# Metabolites in untreated human BIN-67 ovarian cancer cells measured by GC-MS

BIN-67 is a human cell line from small cell carcinoma of the ovary, hypercalcemic type, a cancer that lacks both SWI/SNF chromatin-remodelling ATPases SMARCA4 and SMARCA2. Here the cells were grown in complete RPMI with dialyzed serum, extracted with cold methanol and profiled by gas chromatography–mass spectrometry after chemical derivatization. The panel targets central carbon metabolism: glycolysis, the TCA cycle and amino acids.

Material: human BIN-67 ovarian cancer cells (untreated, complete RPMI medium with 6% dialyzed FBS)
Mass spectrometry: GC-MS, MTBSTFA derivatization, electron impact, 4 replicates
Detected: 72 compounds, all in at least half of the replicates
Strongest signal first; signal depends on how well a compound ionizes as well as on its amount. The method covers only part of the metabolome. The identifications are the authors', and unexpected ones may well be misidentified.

Glutamic acid
Lactic acid
Palmitic acid
Pyroglutamic acid
Glutamine
Stearic acid
Aspartic acid
Glycine
N-Acetylaspartic acid
Isoleucine
Citric acid
Urea
Leucine
Cholesterol
Alanine
Malic acid
Proline
Pyruvic acid
Threonine
Tryptophan
Hydroxyproline
Asparagine
Fumaric acid
Glucose
Myristic acid
GABA
Tyrosine
Methionine
Hypotaurine
Dihydroxyacetone phosphate
Valine
Serine
Uracil
Phenylalanine
Glycerol 3-phosphate
Succinic acid
Pantothenic acid
beta-Alanine
Niacinamide
Cysteine
2-Oxoglutaric acid
Glycerol 2-phosphate
N-Acetylalanine
Glycerol
Adenine
cis-Aconitic acid
Histidine
Cytosine
Xanthine
Ethanolamine
Glycolic acid
Ornithine
3-Hydroxyisobutyric acid
Phosphoserine
2-Hydroxyglutaric acid
Isocitric acid
Aminoadipic acid
Maleic acid
3-Hydroxybutyric acid
Creatinine [detected in 2 of 4]
Lysine
Hydracrylic acid
Glyceraldehyde
Phosphoenolpyruvic acid
3-Phosphoglyceric acid
Sarcosine
Homoserine
Homocysteine
2-Hydroxybutyric acid
Oxaloacetic acid [detected in 3 of 4]
2-Phosphoglyceric acid
Hypoxanthine [detected in 2 of 4]

Glutamate dominates the profile, with lactate, glutamine and pyroglutamate also high. Pyroglutamate forms partly from glutamine and glutamate during derivatization, so the two amino acids and pyroglutamate are best read together. Palmitic and stearic acid are common lab contaminants as well as cell lipids, so their rank may be inflated.